INPP4A (Inositol polyphosphate-4-phosphatase type I A) in Homo sapiens (entries 1 to 155 of 311)

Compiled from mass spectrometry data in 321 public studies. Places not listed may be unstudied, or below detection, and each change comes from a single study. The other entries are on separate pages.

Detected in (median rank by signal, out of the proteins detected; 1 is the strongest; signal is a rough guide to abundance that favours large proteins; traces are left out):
NCI-H929 cells; rank 1000 of 8500 (1 study)
brain organoids (Homo sapiens with Oropouche virus); rank 960 of 5200 (1 study)
prefrontal cortex; rank 1400 of 8500 (1 study)
Purkinje cells; rank 910 of 3400 (1 study)
temporal cortex; rank 1100 of 4800 (2 studies, 920 to 1300)
hippocampal graft (Homo sapiens with Mus musculus); rank 1600 of 7600 (1 study)
cerebral cortex; rank 1400 of 5500 (5 studies, 1200 to 1700)
brain; rank 1300 of 5100 (3 studies, 1100 to 1900)
dentate gyrus; rank 1300 of 4900 (1 study)
premotor cortex; rank 1100 of 3700 (1 study)
OPM-2 cells; rank 1700 of 8100 (1 study)
MM.1S cells; rank 1500 of 5400 (7 studies, 810 to 2100)
D283 Med cells; rank 2000 of 9600 (1 study)
sensorimotor cortex; rank 1200 of 3200 (1 study)
middle temporal gyrus; rank 1200 of 3200 (1 study)
CD4+CCR6+ T cells; rank 1500 of 5000 (1 study)
white matter; rank 1600 of 5200 (2 studies, 940 to 2300)
bone marrow plasma cells; rank 1600 of 4900 (2 studies, 1200 to 2000)
high-grade glioma; rank 1600 of 4600 (1 study)
frontal cortex; rank 1400 of 3900 (4 studies, 1100 to 2400)
embryoid bodies; rank 2300 of 9500 (1 study)
hippocampus; rank 1600 of 4100 (2 studies, 1500 to 1700)
iPSC-derived neural cells; rank 2300 of 8300 (1 study)
memory T cells; rank 1900 of 5500 (1 study)
cerebellum; rank 1600 of 3700 (5 studies, 1100 to 2400)
iPSC-derived dopaminergic neurons; rank 2500 of 8800 (1 study)
substantia nigra; rank 1900 of 5000 (2 studies)
naive T cells; rank 2000 of 5400 (1 study)
peripheral blood mononuclear cells; rank 2100 of 6300 (3 studies, 1900 to 3200)
olfactory bulb; rank 1600 of 3000 (2 studies, 1300 to 1800)
medulloblastoma tumor; rank 2600 of 8300 (1 study)
CD3+ T cells; rank 1600 of 3100 (1 study)
skeletal muscle; rank 2000 of 5100 (1 study)
induced neurons; rank 2200 of 5900 (5 studies, 1500 to 3800)
conventional CD4+ T cells; rank 1600 of 3000 (1 study)
medulloblastoma; rank 2600 of 7700 (2 studies, 2500 to 2700)
iPSC-derived cortical neurons; rank 2200 of 5500 (2 studies, 820 to 3600)
cultured cancer cells; rank 2800 of 8300 (1 study)
cortical organoids; rank 2100 of 4900 (4 studies, 1100 to 2400)
dermal fibroblasts; rank 2400 of 5900 (2 studies, 640 to 4100)
Jurkat cells; rank 2500 of 6700 (12 studies, middle half 2000 to 3300)
temporal lobe; rank 1900 of 3800 (1 study)
activated CD4+ T cells; rank 1900 of 3400 (1 study)
telencephalic organoids; rank 2500 of 5900 (1 study)
NALM-6 cells; rank 2900 of 8100 (1 study)
KCNR cells; rank 3000 of 8700 (1 study)
synovial membrane; rank 2800 of 7000 (1 study)
iPSC-derived neurons; rank 2800 of 6900 (5 studies, 1500 to 3000)
JJN-3 cells; rank 3200 of 8400 (1 study)
NB4 cells; rank 2100 of 3800 (1 study)
LP-1 cells; rank 3100 of 8100 (1 study)
KMS-34 cells; rank 2400 of 4700 (1 study)
regulatory T cells; rank 1900 of 3100 (1 study)
induced regulatory T cells; rank 2100 of 3500 (1 study)
iPSC-derived neuronal cells; rank 3100 of 7600 (1 study)
myocardium; rank 2700 of 6000 (1 study)
iPSC-derived microglia; rank 2900 of 6700 (2 studies)
CD8+ T cell clones; rank 1900 of 2800 (1 study)
lung; rank 3600 of 9800 (2 studies, 3300 to 3900)
neurons; rank 2800 of 5800 (1 study)
neural stem cells; rank 3400 of 8400 (2 studies, 2100 to 4700)
T cells; rank 2700 of 5100 (3 studies, 1800 to 2700)
motor cortex; rank 2100 of 3000 (1 study)
dermal microvascular endothelial cells; rank 3000 of 6500 (1 study)
K562 cells; rank 3300 of 7700 (5 studies, 1100 to 5200)
NB1 cells; rank 3500 of 8300 (2 studies, 2400 to 4600)
AML cells; rank 3100 of 6600 (1 study)
induced pluripotent stem cells; rank 3400 of 8000 (9 studies, middle half 3400 to 4300)
monocytes; rank 2400 of 3900 (1 study)
KBM-7 cells; rank 3400 of 7500 (1 study)
brainstem; rank 2500 of 4000 (1 study)
CD8+ CAR-T cells; rank 3200 of 6400 (1 study)
double-positive cells; rank 3000 of 5800 (1 study)
monocyte-derived macrophages; rank 2900 of 5100 (2 studies, 2800 to 2900)
SaOS-2 cells; rank 3400 of 7000 (1 study)
mesangial cells; rank 3300 of 6800 (1 study)
iPSC-derived midbrain dopaminergic neurons; rank 3300 of 6800 (2 studies, 2600 to 4100)
MAST109 cells; rank 3800 of 8700 (1 study)
cerebral organoids; rank 3300 of 6500 (6 studies, 2400 to 3700)
U1 cells (Homo sapiens with Human immunodeficiency virus 1); rank 3300 of 6400 (1 study)
blood neutrophils; rank 2800 of 4400 (4 studies, 1800 to 3100)
SK-N-BE(2) cells; rank 3600 of 7600 (1 study)
MOLT-4 cells; rank 3100 of 5600 (2 studies, 2600 to 3700)
lymphoma cell lines; rank 4000 of 9100 (1 study)
SK-MEL-28 cells; rank 4300 of 11000 (1 study)
neutrophils; rank 3000 of 5000 (1 study)
parietal cortex; rank 2600 of 3700 (1 study)
COR-L24 cells; rank 3900 of 8500 (1 study)
Mast97 cells; rank 4000 of 8700 (1 study)
articular chondrocytes; rank 3600 of 7200 (1 study)
OVCAR-8 cells; rank 3400 of 6300 (2 studies, 3100 to 3700)
iPSC-derived midbrain progenitor cells; rank 3500 of 6700 (1 study)
skull bone marrow; rank 2800 of 4300 (1 study)
vertebra bone marrow; rank 3200 of 5400 (1 study)
HCCLM3 cells; rank 3300 of 5800 (1 study)
HFFF-TERT fibroblasts (Homo sapiens with human cytomegalovirus); rank 3700 of 7300 (1 study)
midbrain organoids; rank 3500 of 6300 (1 study)
pluripotent stem cell-derived neurons; rank 2800 of 4100 (1 study)
MIA PaCa-2 cells; rank 3700 of 6900 (2 studies, 3600 to 3700)
foreskin fibroblasts; rank 4200 of 9000 (1 study)
blood platelets; rank 2800 of 4100 (1 study)
1321N1 cells; rank 4600 of 11000 (1 study)
U937 cells; rank 3700 of 6800 (2 studies, 3600 to 3800)
pelvis bone marrow; rank 3300 of 5500 (1 study)
BT-20 cells; rank 4100 of 8100 (1 study)
pancreatic islets; rank 3800 of 6900 (1 study)
AMO-1 cells; rank 3300 of 5300 (1 study)
lung tumor; rank 3700 of 6800 (2 studies, 3700 to 3800)
iPSC-derived endothelial cells; rank 3700 of 6700 (1 study)
kidney tubular epithelial cells; rank 4400 of 9200 (1 study)
iPSC-derived macrophages; rank 3900 of 7200 (2 studies, 3600 to 4200)
THP-1 macrophages (Homo sapiens with Vaccinia virus); rank 3900 of 7200 (1 study)
U2OS cells; rank 4000 of 7600 (5 studies, 2500 to 5100)
HEK293 Flp-In cells; rank 4300 of 8400 (1 study)
HFFF-TERT fibroblasts; rank 3900 of 6900 (2 studies, 3200 to 4600)
SW620 cells; rank 4100 of 7900 (1 study)
THP-1 macrophages; rank 3900 of 7100 (1 study)
melanoma; rank 4000 of 7400 (2 studies, 3900 to 4100)
placenta barrier model; rank 4000 of 7000 (1 study)
HFFF-TERT fibroblasts (Homo sapiens with Vaccinia virus); rank 3900 of 6900 (2 studies, 3200 to 4700)
microglia; rank 4000 of 7200 (1 study)
neural progenitor cells; rank 3600 of 5700 (1 study)
HLE-B3 cells; rank 3200 of 4600 (1 study)
liver sinusoidal endothelial cells; rank 3900 of 6800 (1 study)
cultured breast cell line; rank 4000 of 6900 (1 study)
cholangiocytes; rank 4200 of 7500 (1 study)
TIG-3 cells; rank 4000 of 6700 (1 study)
patient-derived tumoroids; rank 4000 of 6600 (1 study)
SH-SY5Y cells; rank 4400 of 8000 (10 studies, middle half 3900 to 5000)
RC-K8 cells; rank 4300 of 7800 (1 study)
HCT116 cells; rank 4100 of 7100 (4 studies, 3200 to 5200)
HMC3 cells; rank 4500 of 8200 (1 study)
HEK293T cells; rank 4300 of 7600 (13 studies, middle half 3500 to 4900)
TEX cells; rank 4100 of 6800 (1 study)
CD34+ hematopoietic stem/progenitor cells; rank 4100 of 7000 (1 study)
glioblastoma cells; rank 4200 of 7200 (3 studies, 2200 to 4500)
pleura; rank 3700 of 5500 (1 study)
MRC-5 cells; rank 3800 of 5900 (1 study)
hTERT RPE-1 cells; rank 4200 of 7100 (1 study)
QBI-293 cells; rank 4200 of 7000 (1 study)
thoracic aorta; rank 4100 of 6800 (1 study)
MRC-5 cells (Homo sapiens with Simian adenovirus Y25 with Severe acute respiratory syndrome coronavirus 2); rank 3900 of 5900 (1 study)
bronchial epithelial cells; rank 3700 of 5500 (1 study)
MDA-MB-231 cells; rank 4500 of 8000 (6 studies, 2900 to 6100)
osteoblasts; rank 4200 of 7100 (1 study)
HEK293 cells; rank 4300 of 7400 (16 studies, middle half 3800 to 4800)
OE33 cells; rank 3700 of 5500 (1 study)
blastocyst; rank 3800 of 5800 (1 study)
urothelial cells (Homo sapiens with BK polyomavirus); rank 4400 of 7500 (1 study)
umbilical vein endothelial cells; rank 4100 of 6500 (1 study)
Huh7 cells; rank 5000 of 9800 (3 studies, 4400 to 5400)
urothelial cells; rank 4400 of 7500 (1 study)
vertebra; rank 3900 of 5700 (1 study)
HMy2.C1R cells; rank 4500 of 7700 (1 study)
testis; rank 3900 of 5700 (1 study)